**At5g14720 Protein kinase superfamily protein, Arabidopsis thaliana [AT5G14720]**

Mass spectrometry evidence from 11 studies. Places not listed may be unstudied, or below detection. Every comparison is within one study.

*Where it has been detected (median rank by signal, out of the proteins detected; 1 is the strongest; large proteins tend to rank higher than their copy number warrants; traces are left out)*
- whole plant: rank 2300 of 8500 (2 studies, 1200 to 3500)
- seedling: rank 3100 of 6200 (4 studies, 2400 to 4400)
- seed: rank 5300 of 7800 (1 study)

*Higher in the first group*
- Cvi-0 vs Col-0, imbibed seeds, polysomal fraction, in seeds of Arabidopsis thaliana accession Cvi-0 vs seeds of Arabidopsis thaliana accession Col-0: 2.2x (n=3)

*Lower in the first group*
- carbon starvation vs control with carbon, in atg5 knockout, in Arabidopsis thaliana plants: quantified only in atg5 control (n=4)
- carbon starvation vs control with carbon, in atg8 nine-gene mutant, in Arabidopsis thaliana plants: quantified only in atg8 control (n=4)

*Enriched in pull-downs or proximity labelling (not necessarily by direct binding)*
- GFP-TOT3 pull-down vs GFP alone, after 60 min at 28 °C, in GFP-Trap pull-downs from 10-day-old Arabidopsis thaliana seedlings: 8900x (n=3)
- TurboID-YFP-LTI6b pull-down vs no-bait background control, in Col-0, in streptavidin pull-downs from 5-day-old Arabidopsis thaliana whole seedlings: quantified only in Col-0 LTI6b bait (n=3)
- TurboID-YFP-LTI6b pull-down vs no-bait background control, in cesa3je5, in streptavidin pull-downs from 5-day-old Arabidopsis thaliana whole seedlings: quantified only in je5 LTI6b bait (n=3)
- TurboID-YFP-LTI6b pull-down vs untagged Col-0 background, in streptavidin pull-downs from biotin-treated Col-0 seedlings expressing TurboID-YFP-LTI6b vs streptavidin pull-downs from biotin-treated Col-0 seedlings without TurboID construct: quantified only in LTI6b in Col-0 (n=3)
- TurboID-YFP-LTI6b pull-down vs untagged rhm1-1 background, in streptavidin pull-downs from biotin-treated rhm1-1 mutant seedlings expressing TurboID-YFP-LTI6b vs streptavidin pull-downs from biotin-treated rhm1-1 mutant seedlings without TurboID construct: quantified only in LTI6b in rhm1-1 (n=3)
- TurboID-YFP-REM1.2 vs Col-0 without TurboID, both in control medium, in streptavidin pull-downs of biotinylated proteins from five-day-old Arabidopsis thaliana seedlings: quantified only in REM1.2 control (n=3)

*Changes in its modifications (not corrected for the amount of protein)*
- K7 ubiquitination (K-ε-GG) (AT5G14720): dexamethasone (10 µM, 6 h, VND7 induction) vs mock, in VND7-VP16-GR line, in 10-day-old Arabidopsis thaliana seedlings: quantified only in VND7 mock (n=4)
- K8 ubiquitination (K-ε-GG) (AT5G14720): dexamethasone (10 µM, 6 h, VND7 induction) vs mock, in VND7-VP16-GR line, in 10-day-old Arabidopsis thaliana seedlings: quantified only in VND7 DEX (n=4)